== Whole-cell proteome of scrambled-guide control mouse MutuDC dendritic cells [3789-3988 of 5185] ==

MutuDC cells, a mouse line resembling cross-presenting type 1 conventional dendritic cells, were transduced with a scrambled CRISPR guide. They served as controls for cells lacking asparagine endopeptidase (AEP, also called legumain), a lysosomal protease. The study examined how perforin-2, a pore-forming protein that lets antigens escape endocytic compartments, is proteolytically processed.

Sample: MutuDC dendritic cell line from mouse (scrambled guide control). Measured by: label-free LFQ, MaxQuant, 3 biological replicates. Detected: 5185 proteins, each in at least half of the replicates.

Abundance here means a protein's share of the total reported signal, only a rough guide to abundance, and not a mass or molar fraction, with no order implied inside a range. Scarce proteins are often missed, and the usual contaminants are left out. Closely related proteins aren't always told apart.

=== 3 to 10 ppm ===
  Abcc1 (Multidrug resistance-associated protein 1)
  Adam17 (Disintegrin and metalloproteinase domain-containing protein 17)
  Adam9 (Disintegrin and metalloproteinase domain-containing protein 9)
  Adissp (Adipose-secreted signaling protein)
  Afg3l2 (Mitochondrial inner membrane m-AAA protease component AFG3L2)
  Agpat5 (1-acyl-sn-glycerol-3-phosphate acyltransferase epsilon)
  Ahsa2 (Activator of 90 kDa heat shock protein ATPase homolog 2)
  Arhgap11a (Rho GTPase-activating protein 11A)
  Arl6ip4 (ADP-ribosylation factor-like protein 6-interacting protein 4)
  Ascc3 (Activating signal cointegrator 1 complex subunit 3)
  Atg5 (Autophagy protein 5)
  Atxn1l (Ataxin-1-like)
  Atxn3 (Ataxin-3)
  Bag3 (BAG family molecular chaperone regulator 3)
  Bank1 (B-cell scaffold protein with ankyrin repeats)
  Bckdk (Branched-chain alpha-ketoacid dehydrogenase kinase)
  Bcl10 (B-cell lymphoma/leukemia 10)
  Becn1 (Beclin-1)
  Brd8 (Bromodomain-containing protein 8)
  Carnmt1 (Carnosine N-methyltransferase)
  Casc3 (Protein CASC3)
  Cbll1 (E3 ubiquitin-protein ligase Hakai)
  Cbr4 (3-oxoacyl-[acyl-carrier-protein] reductase)
  Ccdc51 (Mitochondrial potassium channel)
  Cdc123 (Translation initiation factor eIF2 assembly protein)
  Cdk14 (Cyclin-dependent kinase 14)
  Chid1 (Chitinase domain-containing protein 1)
  Churc1 (Protein Churchill)
  Ckap2l (Cytoskeleton-associated protein 2-like)
  Commd6 (COMM domain-containing protein 6)
  Cpped1 (Serine/threonine-protein phosphatase CPPED1)
  Cryzl1 (Quinone oxidoreductase-like protein 1)
  Cyba (Cytochrome b-245 light chain)
  Cyria (CYFIP-related Rac1 interactor A)
  D17h6s53e (Uncharacterized protein C6orf47 homolog)
  Ddx10 (Probable ATP-dependent RNA helicase DDX10)
  Dennd1b (DENN domain-containing protein 1B)
  Derpc (Decreased expression in renal and prostate cancer protein)
  Dffa (DNA fragmentation factor subunit alpha)
  Diablo (Diablo IAP-binding mitochondrial protein)
  Dip2b (Disco-interacting protein 2 homolog B)
  Dipk2a (Divergent protein kinase domain 2A)
  Dock4 (Dedicator of cytokinesis protein 4)
  DSCC1 (Sister chromatid cohesion protein DCC1)
  Dvl2 (Segment polarity protein dishevelled homolog DVL-2)
  E2f4 (Transcription factor E2F4)
  Eef1akmt1 (EEF1A lysine methyltransferase 1)
  Efl1 (Elongation factor-like GTPase 1)
  Efr3a (Protein EFR3 homolog A)
  Eif4ebp2 (Eukaryotic translation initiation factor 4E-binding protein 2)
  Elp4 (Elongator complex protein 4)
  Entpd7 (Ectonucleoside triphosphate diphosphohydrolase 7)
  Erc2 (ERC protein 2)
  Ercc2 (General transcription and DNA repair factor IIH helicase subunit XPD)
  Ergic2 (Endoplasmic reticulum-Golgi intermediate compartment protein 2)
  Eya3 (Protein phosphatase EYA3)
  Fam98a (Protein FAM98A)
  Fdft1 (Squalene synthase)
  Fgfr1op2 (FGFR1 oncogene partner 2 homolog)
  Fut8 (Alpha-(1,6)-fucosyltransferase)
  Gabpb1 (GA-binding protein subunit beta-1)
  Gbp2 (Guanylate-binding protein 2)
  Gcsh (Glycine cleavage system H protein, mitochondrial)
  Gne (Bifunctional UDP-N-acetylglucosamine 2-epimerase/N-acetylmannosamine kinase)
  Golga7 (Golgin subfamily A member 7)
  Haspin (Serine/threonine-protein kinase haspin)
  Haus3 (HAUS augmin-like complex subunit 3)
  Haus4 (HAUS augmin-like complex subunit 4)
  Hdac3 (Histone deacetylase 3)
  Hectd3 (E3 ubiquitin-protein ligase HECTD3)
  Hspa2 (Heat shock-related 70 kDa protein 2)
  Irf3 (Interferon regulatory factor 3)
  Itga6 (Integrin alpha-6)
  Jagn1 (Protein jagunal homolog 1)
  Kifbp (KIF-binding protein)
  Lancl1 (Glutathione S-transferase LANCL1)
  Lpgat1 (Acyl-CoA:lysophosphatidylglycerol acyltransferase 1)
  Lrrc1 (Leucine-rich repeat-containing protein 1)
  Mau2 (MAU2 chromatid cohesion factor homolog)
  Mboat7 (Membrane-bound acylglycerophosphatidylinositol O-acyltransferase MBOAT7)
  Med20 (Mediator of RNA polymerase II transcription subunit 20)
  Med31 (Mediator of RNA polymerase II transcription subunit 31)
  Med4 (Mediator of RNA polymerase II transcription subunit 4)
  Mfsd10 (Major facilitator superfamily domain-containing protein 10)
  Mif4gd (MIF4G domain-containing protein)
  Mlst8 (Target of rapamycin complex subunit LST8)
  Mob2 (MOB kinase activator 2)
  Mrpl30 (Large ribosomal subunit protein uL30m)
  Mrpl43 (Large ribosomal subunit protein mL43)
  Mrps10 (Small ribosomal subunit protein uS10m)
  Mrps18a (Large ribosomal subunit protein mL66)
  Mrps24 (Small ribosomal subunit protein uS3m)
  Mtmr1 (Phosphatidylinositol-3-phosphate phosphatase MTMR1)
  Mtmr2 (Phosphatidylinositol-3,5-bisphosphate 3-phosphatase MTMR2)
  Mtnd4 (NADH-ubiquinone oxidoreductase chain 4)
  Mvb12a (Multivesicular body subunit 12A)
  Mzt1 (Mitotic-spindle organizing protein 1)
  Nat2 (Arylamine N-acetyltransferase 2)
  Nck1 (SH2/SH3 adapter protein Nck1)
  Ncor2 (Nuclear receptor corepressor 2)
  Ndc80 (Kinetochore protein NDC80 homolog)
  Ndor1 (NADPH-dependent diflavin oxidoreductase 1)
  Ndufb6 (NADH dehydrogenase [ubiquinone] 1 beta subcomplex subunit 6)
  Nfkbie (NF-kappa-B inhibitor epsilon)
  Nfrkb (Nuclear factor related to kappa-B-binding protein)
  Nherf2 (Na(+)/H(+) exchange regulatory cofactor NHE-RF2)
  Nipsnap1 (Protein NipSnap homolog 1)
  Noc3l (Nucleolar complex protein 3 homolog)
  Nol8 (Nucleolar protein 8)
  Nol9 (Polynucleotide 5'-hydroxyl-kinase NOL9)
  Npc1 (NPC intracellular cholesterol transporter 1)
  Nudt14 (Uridine diphosphate glucose pyrophosphatase NUDT14)
  Ociad1 (OCIA domain-containing protein 1)
  Osbpl11 (Oxysterol-binding protein-related protein 11)
  Otud6b (Deubiquitinase OTUD6B)
  Oxa1l (Mitochondrial inner membrane protein OXA1L)
  Pam16 (Mitochondrial import inner membrane translocase subunit TIM16)
  Pdcd4 (Programmed cell death protein 4)
  Pex14 (Peroxisomal membrane protein PEX14)
  Pfkfb4 (6-phosphofructo-2-kinase/fructose-2,6-bisphosphatase 4)
  Pfkm (ATP-dependent 6-phosphofructokinase, muscle type)
  Phf23 (PHD finger protein 23)
  Phf8 (Histone lysine demethylase PHF8)
  Pias1 (E3 SUMO-protein ligase PIAS1)
  Plekhf1 (Pleckstrin homology domain-containing family F member 1)
  Pofut1 (GDP-fucose protein O-fucosyltransferase 1)
  Polr1g (DNA-directed RNA polymerase I subunit RPA34)
  Pou2f1 (POU domain, class 2, transcription factor 1)
  Ppp4r3b (Serine/threonine-protein phosphatase 4 regulatory subunit 3B)
  Prkd2 (Serine/threonine-protein kinase D2)
  Prkx (cAMP-dependent protein kinase catalytic subunit PRKX)
  Ptcd2 (Pentatricopeptide repeat-containing protein 2, mitochondrial)
  Ptpmt1 (Phosphatidylglycerophosphatase and protein-tyrosine phosphatase 1)
  Q3TQI7 (Splicing factor C9orf78 homolog)
  Q9D7E4 (UPF0449 protein C19orf25 homolog)
  Rab31 (Ras-related protein Rab-31)
  Rabggtb (Geranylgeranyl transferase type-2 subunit beta)
  Rbck1 (RanBP-type and C3HC4-type zinc finger-containing protein 1)
  Rbm12b2/Rbm12b1 (RNA-binding protein 12B-B)
  Rcsd1 (CapZ-interacting protein)
  Rhot2 (Mitochondrial Rho GTPase 2)
  Ring1 (E3 ubiquitin-protein ligase RING1)
  Rnf14 (E3 ubiquitin-protein ligase RNF14)
  Rpap1 (RNA polymerase II-associated protein 1)
  Rsbn1 (Lysine-specific demethylase 9)
  Slc12a4 (Solute carrier family 12 member 4)
  Slc16a3 (Monocarboxylate transporter 4)
  Slc30a5 (Proton-coupled zinc antiporter SLC30A5)
  Slc38a2 (Sodium-coupled neutral amino acid symporter 2)
  Slc39a10 (Zinc transporter ZIP10)
  Smap2 (Stromal membrane-associated protein 2)
  Smg8 (Nonsense-mediated mRNA decay factor SMG8)
  Smpdl3b (Acid sphingomyelinase-like phosphodiesterase 3b)
  Spdl1 (Protein Spindly)
  Spryd4 (SPRY domain-containing protein 4)
  Steep1 (STING ER exit protein)
  Strbp (Spermatid perinuclear RNA-binding protein)
  Taf6l (TAF6-like RNA polymerase II p300/CBP-associated factor-associated factor 65 kDa subunit 6L)
  Tanc1 (Protein TANC1)
  Tango6 (Transport and Golgi organization protein 6 homolog)
  Tbc1d9 (TBC1 domain family member 9)
  Telo2 (Telomere length regulation protein TEL2 homolog)
  Tia1 (Cytotoxic granule associated RNA binding protein TIA1)
  Tle4 (Transducin-like enhancer protein 4)
  Tmem106a (Transmembrane protein 106A)
  Tmem14c (Transmembrane protein 14C)
  Tmem168 (Transmembrane protein 168)
  Tomm20 (Mitochondrial import receptor subunit TOM20 homolog)
  Tomm6 (Mitochondrial import receptor subunit TOM6 homolog)
  Trappc5 (Trafficking protein particle complex subunit 5)
  Trerf1 (Transcriptional-regulating factor 1)
  Triap1 (TP53-regulated inhibitor of apoptosis 1)
  Trim56 (E3 ubiquitin-protein ligase TRIM56)
  Trmt10a (tRNA methyltransferase 10 homolog A)
  Trmt6 (tRNA (adenine(58)-N(1))-methyltransferase non-catalytic subunit TRM6)
  Ttc7a (Tetratricopeptide repeat protein 7A)
  Ubac1 (Ubiquitin-associated domain-containing protein 1)
  Ublcp1 (Ubiquitin-like domain-containing CTD phosphatase 1)
  Ubn2 (Ubinuclein-2)
  Uck1 (Uridine-cytidine kinase 1)
  Uckl1 (Uridine-cytidine kinase-like 1)
  Unc13d (Protein unc-13 homolog D)
  Uprt (Uracil phosphoribosyltransferase homolog)
  Uqcc2 (Ubiquinol-cytochrome c reductase complex assembly factor 2)
  Uri1 (Unconventional prefoldin RPB5 interactor)
  Utp3 (Something about silencing protein 10)
  Vamp4 (Vesicle-associated membrane protein 4)
  Vipas39 (Spermatogenesis-defective protein 39 homolog)
  Vps37a (Vacuolar protein sorting-associated protein 37A)
  Vps8 (Vacuolar protein sorting-associated protein 8 homolog)
  Xiap (E3 ubiquitin-protein ligase XIAP)
  Xlr (X-linked lymphocyte-regulated protein PM1)
  Yipf3 (Protein YIPF3)
  Ypel5 (Protein yippee-like 5)
  Yy1/Yy2 (Transcriptional repressor protein YY1)
  Zfand6 (AN1-type zinc finger protein 6)
  Zfyve16 (Zinc finger FYVE domain-containing protein 16)
  Zmynd11 (Zinc finger MYND domain-containing protein 11)
  Znf276 (Zinc finger protein 276)
  Zyg11b (Protein zyg-11 homolog B)